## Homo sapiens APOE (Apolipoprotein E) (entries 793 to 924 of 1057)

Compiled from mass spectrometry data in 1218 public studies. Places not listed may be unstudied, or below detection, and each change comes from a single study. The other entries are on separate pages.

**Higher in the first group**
chronic heat stress 39 °C for 4 days vs 37 °C, Hsp90α knockout — human HEK293T cells — 4.7x (n=3)
NDUFAF4 knockout vs wild type — human HEK293T cells — 1.5x (n=3)
MG132 vs DMSO in complete medium — human HEK293T cells — 2.4x (n=4)
MG132 vs DMSO in cysteine-free medium — human HEK293T cells — 9.8x (n=4)
LYSET knockout vs wild type — lysosomes purified from human HEK293T cells — 23x (n=3)
14 days on 2D polystyrene vs day 0 — CD34-positive hematopoietic stem cells from mobilized peripheral blood of healthy donors, expanded in vitro — 2.9x (n=4)
14 days on 3D PDMS scaffolds vs day 0 — CD34-positive hematopoietic stem cells from mobilized peripheral blood of healthy donors, expanded in vitro — 4x (n=4)
day 12 of hepatogenic differentiation vs day 0 undifferentiated — human induced pluripotent stem cells undergoing hepatogenic differentiation — 12x (n=4)
day 12 of HC3X differentiation vs day 0 undifferentiated — human induced pluripotent stem cells undergoing hepatogenic differentiation — 13x (n=4)
day 20 of HC3X differentiation vs day 0 undifferentiated — human induced pluripotent stem cells undergoing hepatogenic differentiation — 13x (n=4)
two weeks vs one week in culture, untreated — 3D spheroids of primary human hepatocytes — 2.5x (n=3)
testosterone, follistatin and myokine cocktail combined vs untreated — human embryonic stem cell-derived skeletal muscle myotubes (GENEA016 line) differentiated in culture — 2.6x (n=3)
follistatin vs untreated — human embryonic stem cell-derived skeletal muscle myotubes (GENEA016 line) differentiated in culture — 1.9x (n=3)
HCMV infection (72 h) vs mock, in ZAP knockout cells — human HFF-1 foreskin fibroblasts — quantified only in KO HCMV 72h (n=4)
vaccinia virus 12 h vs 18 h mock — human HFFF-TERT fibroblasts — 2.3x (n=3)
vaccinia virus 18 h vs 18 h mock — human HFFF-TERT fibroblasts — 3.8x (n=3)
vaccinia virus infection (18 h) vs mock — human HFFF-TERT fibroblasts, cell-surface glycoprotein enrichment — 3.2x (n=2)
MVA infection with cytosine arabinoside (18 h) vs mock-infected — human HFFF-TERT telomerase-immortalised foreskin fibroblasts — 2.1x (n=2)
tangle-bearing neurons from Alzheimer's disease vs control neurons — laser-microdissected hippocampal neurons (CA1 and subiculum) from post-mortem human brain — 1.9x (n=11)
venetoclax-azacitidine resistant subline vs parental — human HL-60 acute myeloid leukemia cells — 4x (n=4)
10 mM FAC vs untreated — human Huh7 hepatoma cells — 2.1x (n=4)
10 mM FAC with copper vs untreated — human Huh7 hepatoma cells — 2.2x (n=4)
dengue virus 2 infection vs mock, in empty-vector control cells — human Huh7.5 hepatoma cells transduced with lentivirus — 1.9x (n=5)
replicative senescent vs proliferative, both ATP-supplemented — NP-40-soluble fraction of human IMR90 lung fibroblasts — 1.6x (n=4)
induced hepatocytes vs iPSCs, both control — induced hepatocytes differentiated from human iPSCs in culture vs human induced pluripotent stem cells — 3x (n=5)
FAM134A/B/C, TEX264 and CCPG1 quintuple knockout vs wild type — day-12 induced neurons derived from human H9 embryonic stem cells — 1.4x (n=3)
iPSC 201B7 vs parental dermal fibroblasts — human induced pluripotent stem cells 201B7 vs human dermal fibroblasts HDF1388 in culture — quantified only in iPSC (n=3)
Crohn's disease vs healthy control — intestinal biopsies (ileum or colon) from newly diagnosed, treatment-naive patients and healthy controls — 3.6x (n=67)
TNFα and IL-1β stimulation (14 days) vs unstimulated — small extracellular vesicles from the supernatant of human iPSC-derived astrocytes — 2.9x (n=5)
day 60 vs day 5 of maturation, cTnC D65A mutant — human iPSC-derived cardiomyocytes — 3.9x (n=3)
day 4 of differentiation vs day 0 iPSCs — human Ff-I01 iPSCs differentiated into hepatocyte-like cells in 2D culture — 2.8x (n=2)
day 7 of differentiation vs day 0 iPSCs — human Ff-I01 iPSCs differentiated into hepatocyte-like cells in 2D culture — 4.1x (n=3)
day 9 of differentiation vs day 0 iPSCs — human Ff-I01 iPSCs differentiated into hepatocyte-like cells in 2D culture — 4.4x (n=3)
day 11 of differentiation vs day 0 iPSCs — human Ff-I01 iPSCs differentiated into hepatocyte-like cells in 2D culture — 7.9x (n=3); this study has 3 more such comparisons
pitavastatin (24 h) vs DMSO, in BRAF-inhibitor resistant cells — human K029A melanoma cells — 1.4x (n=3)
pitavastatin (24 h) vs DMSO, in LacZ-expressing cells — chronically BRAF-inhibitor adapted human K029A melanoma cells — 1.7x (n=3)
CDS2 knockout vs control sgRNA — human K562 leukemia cells — 5.7x (n=4)
MYLIP knockdown vs non-targeting control — lysosomes isolated by Lyso-IP from human K562 CRISPRi cells (total lysosomal extract) — 2.4x (n=3)
ATP6V1E1 knockdown vs non-targeting control — lysosomes isolated by Lyso-IP from human K562 CRISPRi cells (total lysosomal extract) — 5.5x (n=3)
imatinib-resistant ImR vs parental K562, both drug-free — human K562 chronic myeloid leukemia cells and their imatinib-resistant derivative ImR — 3.3x (n=4)
diabetic kidney disease vs non-diseased kidney — formalin-fixed paraffin-embedded kidney explant tissue from humans — 2.1x (n=5)
hypoxia (1% O2, 48 h) then 5-day normoxic recovery vs normoxia at day 25 — iPSC-derived kidney organoids at day 25 of differentiation — 2.9x (n=4)
differentiation day 1 (24 h) vs proliferating myoblasts (day -1) — immortalized human KM155C25 skeletal muscle satellite cells — 2.6x (n=3)
differentiation day 2 (48 h) vs proliferating myoblasts (day -1) — immortalized human KM155C25 skeletal muscle satellite cells — 3.6x (n=3)
differentiation day 3 (72 h) vs proliferating myoblasts (day -1) — immortalized human KM155C25 skeletal muscle satellite cells — 5.1x (n=3)
differentiation day 4 (96 h) vs proliferating myoblasts (day -1) — immortalized human KM155C25 skeletal muscle satellite cells — 5.8x (n=3)
hepatocellular carcinoma tumor vs adjacent non-tumor tissue — liver tissue from patients with hepatocellular carcinoma — 2.1x (n=124)
hepatocellular carcinoma tumor vs matched adjacent non-tumor tissue — liver tissue of hepatocellular carcinoma patients — 3.3x (n=8)
compound T (48 h) vs DMSO — human LNCaP cells — 4.9x (n=3)
M1 macrophages vs monocytes — monocyte-derived myeloid cells from healthy human blood donors vs monocytes from healthy human blood donors — 6.7x (n=3)
M2 macrophages vs monocytes — monocyte-derived myeloid cells from healthy human blood donors vs monocytes from healthy human blood donors — 4.8x (n=3)
ruxolitinib vs untreated, both in hypoxia (1% O2) — mitochondria isolated from human MCF-7 cells — 1.9x
cisplatin-resistant vs cisplatin-sensitive — human MDA-MB-231 triple-negative breast cancer cells — quantified only in cisplatin resistant (n=3)
MDA-MB-231 triple-negative breast cancer cells vs non-tumorigenic MCF-10A cells — human MDA-MB-231 breast cancer cells vs human MCF-10A breast epithelial cells — 24x (n=9)
day 2 vs day 0 of adipogenic induction, no inhibitor — human mesenchymal stem cells during induced adipogenic differentiation — 6x (n=3)
JPH203 plus MK-2206 vs JPH203 alone — human MIA PaCa-2 pancreatic cancer cells — 2.3x (n=3)
E14 (1 µM, 18 h) vs DMSO — human MM.1S multiple myeloma cells — 2.3x (n=4)
Flex glyphosate formulation (24 h) vs water — human MUTZ-3-derived dendritic-like cells — 2.2x (n=3)
CAF-induced MDSC vs immature dendritic cells — monocyte-derived myeloid cells from healthy human blood donors — 5.2x (n=3)
differentiation medium vs proliferation medium — immortalized human skeletal muscle cells (7304.1 line) in differentiation medium vs immortalized human skeletal muscle cells (7304.1 line) in proliferation medium — quantified only in differentiated control (n=3)
day 10 vs day 1 of differentiation, without IGF1 — primary human myotubes differentiated in culture from skeletal muscle myoblasts in serum-free medium — 2.8x (n=4)
day 10 vs day 1 of differentiation, with IGF1 — primary human myotubes differentiated in culture from skeletal muscle myoblasts in serum-free medium — 2.6x (n=4)
ALKAL2 with lorlatinib vs ALKAL2 alone, 24 h — human NB1 neuroblastoma cells — 1.6x (n=2)
ONECUT2 induction with doxycycline vs uninduced — human NCI-H510 small cell lung cancer cells with doxycycline-inducible ONECUT2 — 1.8x (n=4)
EZH2 inhibitor vs DMSO — human OCI-Ly7 diffuse large B cell lymphoma cells — 1.8x (n=4)
doxycycline-induced CDS2 knockout vs DMSO vehicle — human OMM2.5 uveal melanoma cells expressing Cas9 with a doxycycline-inducible CDS2 sgRNA — 2.9x (n=3)
re-adherent cells vs spheroids — human epithelial ovarian cancer cells — 1.4x (n=3)
BCL2 inhibitor (72 h) vs DMSO — human high-grade serous ovarian cancer cells — 2x (n=3)
PRLX-93936 (500 nM, 10 h) vs DMSO — human PANC-1 pancreatic cancer cells — 1.5x (n=3)
RMC-7977 (168 h) vs DMSO — human PANC-1 pancreatic cancer cells — 3.1x (n=3)
acinar cell carcinoma vs normal — formalin-fixed paraffin-embedded pancreas tissue from people — 6x (n=9)
pancreatoblastoma vs normal — formalin-fixed paraffin-embedded pancreas tissue from people — 3.2x (n=9)
pancreatic ductal adenocarcinoma vs normal — formalin-fixed paraffin-embedded pancreas tissue from people — 7x (n=9)
day 59 duct-like organoids vs day 13 pancreatic progenitors — pancreatic cells differentiated in vitro from human embryonic stem cell line HUES8 — 1.4x (n=3)
crenolanib vs PDGFB — conditioned medium of human pancreatic stellate cells — 1.7x (n=3)
signet ring carcinoma cells vs non-cancerous epithelial cells — laser-microdissected cells from formalin-fixed prostate tissue of a patient with signet ring cell carcinoma — 3.4x (n=3)
JNJ-64619178 plus indisulam (96 h) vs DMSO — human PSN1 pancreatic cancer cells — 1.9x (n=8)
day 3 vs day 0 of neuronal induction, 2D culture — human ReNcell neural stem cells differentiated into neurons — 5x (n=2)
day 8 vs day 0 of neuronal induction, 2D culture — human ReNcell neural stem cells differentiated into neurons — 8.6x (n=2)
day 18 vs day 0 of neuronal induction, 2D culture — human ReNcell neural stem cells differentiated into neurons — 6.7x (n=2)
day 3 vs day 0 of neuronal induction, 3D culture — human ReNcell neural stem cells differentiated into neurons — 5.9x (n=2); this study has 2 more such comparisons
CTCF degradation by IAA (48 h) vs untreated — human SEM B-cell acute lymphoblastic leukemia cells carrying an auxin-inducible degron on CTCF — 1.6x (n=3)
10 µM TBBPA vs DMSO (8 days) — in vitro differentiated human SGBS adipocytes — 1.8x (n=4)
retinoic acid in 10% FBS for 6 days vs undifferentiated — human SH-SY5Y neuroblastoma cells — 1.8x (n=3)
3D culture vs 2D culture — human SK-HEP-1 hepatocellular carcinoma cells — 1.5x (n=4)
EZH2 inhibitor vs DMSO — human SU-DHL-6 diffuse large B cell lymphoma cells — 2.1x (n=4)
DOT1L inhibitor plus EZH2 inhibitor vs DMSO — human SU-DHL-6 diffuse large B cell lymphoma cells — 2x (n=4)
hypoxia vs normoxia, both at pH 7.4 — human SW1222 colorectal cancer cells — 1.6x (n=3)
day 90 vs day 60 — intact dorsal forebrain-enriched telencephalic organoids grown from human H9 embryonic stem cells — 1.9x (n=3)
early-onset Alzheimer's disease vs age-matched cognitively unimpaired younger controls — post-mortem middle temporal lobe grey matter from human donors — 1.7x (n=11)
2-bromopalmitate vs DMSO vehicle — PMA-differentiated human THP-1 macrophages stimulated with LPS and IFNγ for 3 h — 1.7x (n=3)
OPE mixture 1:20,000 vs vehicle — human THP-1 macrophages — 1.3x (n=3)
PMA-differentiated M0 macrophages vs undifferentiated THP-1 monocytes — PMA-differentiated human THP-1 macrophages vs human THP-1 cells — 95x (n=3)
EL133 vs DMSO — human U2OS cells — 1.8x (n=4)
pulmonary tuberculosis vs lung cancer — urine of adult people — 2.3x (n=15)
reconditioning with whole blood vs decellularized — tissue-engineered human veins — 5.4x (n=15)
TA shRNA knockdown vs no knockdown, both with doxycycline for 9 days — human WaGa Merkel cell carcinoma cells — 2.6x (n=3)
TA shRNA knockdown vs wild type (10 days) — human WaGa Merkel cell carcinoma cells — 4.7x (n=3)

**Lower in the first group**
22Rv1 prostate cancer cells vs benign RWPE-1 cells, both in MEM — human 22Rv1 prostate cancer cells vs human RWPE-1 benign prostate epithelial cells — 1.8x (n=3)
ITM2B knockdown vs control — migrasomes purified from human 786-O renal carcinoma cells — 1.8x (n=3)
about 26 weeks vs about 20 weeks of gestation — albumin-depleted amniotic fluid from pregnant women — 1.5x (n=7)
about 31-33 weeks vs about 20 weeks of gestation — albumin-depleted amniotic fluid from pregnant women — 2x (n=7)
term vs second trimester gestation — extracellular vesicles isolated from human amniotic fluid — 2.1x (n=6)
acute-phase COVID-19 vs recovery phase — blood plasma proteins enriched on silica beads from COVID-19 patients — 1.5x (n=16)
1 month after liposomal amphotericin B treatment vs active disease before treatment — plasma-derived extracellular vesicles from patients with visceral leishmaniasis — 2.7x (n=3, technical repeats)
3 months after liposomal amphotericin B treatment vs active disease before treatment — plasma-derived extracellular vesicles from patients with visceral leishmaniasis — 5x (n=3, technical repeats)
7 days storage vs immediate processing, citrate tube — large extracellular vesicles isolated from blood plasma of healthy adults — 14x (n=3)
CHIR99021 vs untreated — concentrated conditioned medium of human bone marrow-derived multipotent stromal cells cultured in serum-free medium — 1.6x (n=4)
triple-negative breast tumor vs matched adjacent non-tumor tissue — surgically resected breast tissue from patients with triple-negative breast cancer — 2.6x (n=9)
3D culture vs 2D culture — human C3A hepatocellular carcinoma cells — 2.1x (n=3)
complicated lesion vs atheromatous plaque — human carotid artery tissue — 2.6x (n=5)
day 25 vs day 0 of differentiation — human cerebral organoids derived from stem cells — 3.6x (n=4)
day 43 vs day 0 of differentiation — human cerebral organoids derived from stem cells — 6.6x (n=4)
day 70 vs day 0 of differentiation — human cerebral organoids derived from stem cells — 5.7x (n=4)
day 120 vs day 0 of differentiation — human cerebral organoids derived from stem cells — 4.4x (n=4)
subarachnoid hemorrhage vs control — cerebrospinal fluid from human patients — 1.5x (n=4)
colon tumour vs non-tumour mucosa — extracellular vesicles isolated from the interstitium of human colon tissue — 2x (n=10)
colorectal cancer tumor vs adjacent normal tissue — colon tissue from colorectal cancer patients — 1.5x (n=45)
cortical organoids (IDMA medium) vs undifferentiated iPSCs — 10-week cortical organoids differentiated from human induced pluripotent stem cells vs human induced pluripotent stem cells (UCLiOO017-A-1 line) — 11x (n=3)
cortical organoids (BrainPhys medium) vs undifferentiated iPSCs — 10-week cortical organoids differentiated from human induced pluripotent stem cells vs human induced pluripotent stem cells (UCLiOO017-A-1 line) — 4x (n=3)
100 µM vemurafenib vs DMSO control (1 h) — cultured human dermal microvascular endothelial cells from foreskin — 1.4x (n=3)
embryoid bodies vs iPSCs — embryoid bodies differentiated from human hi12 iPSCs vs human hi12 induced pluripotent stem cells — 1.9x (n=3)
DRESS vs healthy skin — pan-cytokeratin-positive keratinocytes laser-microdissected from FFPE skin biopsies of people — 1.8x (n=5)
toxic epidermal necrolysis vs healthy skin — pan-cytokeratin-positive keratinocytes laser-microdissected from FFPE skin biopsies of people — 2.2x (n=5)
HSV-1 RF (3 h) vs mock — cytoplasmic fraction of primary human foreskin fibroblasts — 1.7x (n=3)
5 µM tebufenpyrad (24 h) vs DMSO solvent control — culture medium of differentiated human HepaRG cells — 4x (n=3)
10 µM tebufenpyrad (24 h) vs DMSO solvent control — culture medium of differentiated human HepaRG cells — 14x (n=3)
10 µM tebufenpyrad vs DMSO solvent control, 4 h — culture medium of differentiated human HepaRG cells — 3.5x (n=3)
10 µM tebufenpyrad vs DMSO solvent control, 8 h — culture medium of differentiated human HepaRG cells — 3.1x (n=3)
10 µM tebufenpyrad vs DMSO solvent control, 24 h — culture medium of differentiated human HepaRG cells — 7.5x (n=3)
low-dose deoxynivalenol vs DMSO vehicle — differentiated human HepaRG hepatocyte-like cells — 4.3x (n=4)
middle-dose deoxynivalenol vs DMSO vehicle — differentiated human HepaRG hepatocyte-like cells — 3.9x (n=4)